## spint1a (Serine peptidase inhibitor, Kunitz type 1 a), Danio rerio

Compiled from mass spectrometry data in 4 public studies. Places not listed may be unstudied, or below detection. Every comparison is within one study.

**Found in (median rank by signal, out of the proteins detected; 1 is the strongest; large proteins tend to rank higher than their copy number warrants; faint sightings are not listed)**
larval trunk | rank 2100 of 5700 (1 study)
larva | rank 2500 of 6000 (1 study)
sperm | rank 2700 of 4700 (1 study)
liver | rank 3100 of 5200 (1 study)

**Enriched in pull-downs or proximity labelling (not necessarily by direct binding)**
AHA-labeled (4 mM, 48 h) vs unlabeled control [BONCAT (DBCO-agarose click) pull-downs from whole zebrafish larvae]: 6.4× (n=3)